**Gcnt3 (Beta-1,3-galactosyl-O-glycosyl-glycoprotein beta-1,6-N-acetylglucosaminyltransferase 3), Mus musculus [Q5JCT0]**

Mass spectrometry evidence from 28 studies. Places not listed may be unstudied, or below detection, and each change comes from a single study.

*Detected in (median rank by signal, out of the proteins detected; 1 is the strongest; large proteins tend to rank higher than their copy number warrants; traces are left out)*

- colon epithelial cells | no. 980 of 5800 (4 studies, 550 to 1900)
- intestinal epithelial cells | no. 1100 of 7300 (1 study)
- colon epithelium (Mus musculus with Citrobacter rodentium) | no. 1100 of 6300 (1 study)
- gastric epithelial cells | no. 1000 of 4400 (1 study)
- large intestine | no. 1500 of 7300 (1 study)
- proximal colon | no. 1400 of 5900 (1 study)
- cecum | no. 1800 of 4200 (1 study)
- Paneth cells | no. 2000 of 4600 (1 study)
- Paneth cells (Mus musculus with Salmonella enterica) | no. 2000 of 4600 (1 study)
- colon | no. 1800 of 3700 (8 studies, middle half 1600 to 2100)
- intestinal crypts | no. 2100 of 3800 (2 studies, 2000 to 2200)
- distal colon | no. 2900 of 6000 (1 study)
- intestine | no. 3500 of 8000 (1 study)
- stomach | no. 3500 of 7400 (2 studies)
- small intestine epithelium | no. 3200 of 4900 (1 study)
- ileum | no. 3700 of 6100 (1 study)

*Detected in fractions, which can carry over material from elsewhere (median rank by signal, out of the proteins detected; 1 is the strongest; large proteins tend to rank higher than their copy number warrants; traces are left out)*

- 8661 pancreatic cancer cells, culture medium | no. 120 of 2600 (1 study)
- pancreatic cancer cells, culture medium | no. 370 of 2800 (1 study)

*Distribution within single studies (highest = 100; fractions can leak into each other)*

- large intestine 100, stomach 32, small intestine 22

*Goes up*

- C. rodentium-attached vs non-attached cells, wild-type infection at 6 dpi, in EpCAM+ colonic epithelial cells sorted from distal colon of C57BL/6 mice: 2× (n=3)
- C. rodentium-attached vs non-attached cells, CRM12 infection at 6 dpi, in EpCAM+ colonic epithelial cells sorted from distal colon of C57BL/6 mice: 2× (n=3)
- differentiated enterocyte-like state (Wnt inhibition with IWP-2) vs crypt-like state (Wnt stimulation with CHIR99021), in mini-gut organoids grown from mouse Lgr5+ intestinal stem cells in Matrigel: 1.5× (n=3)
- differentiated (Wnt inhibition, IWP-2) vs crypt-like (Wnt stimulation, CHIR99021), in mini-gut organoids grown in Matrigel from mouse Lgr5+ intestinal stem cells: 1.5× (n=3)

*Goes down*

- epithelial Dhps deletion vs floxed control, both infected with Citrobacter rodentium, in isolated colonic epithelial cells of mice: 2.2× (n=3)
- BB94 vs DMSO, in conditioned medium of cultured pancreatic cancer cells derived from KPCP mouse tumors: 2× (n=3)

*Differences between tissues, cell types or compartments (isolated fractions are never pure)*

- distal vs proximal colon epithelium, in Mus musculus: 21× lower (n=4)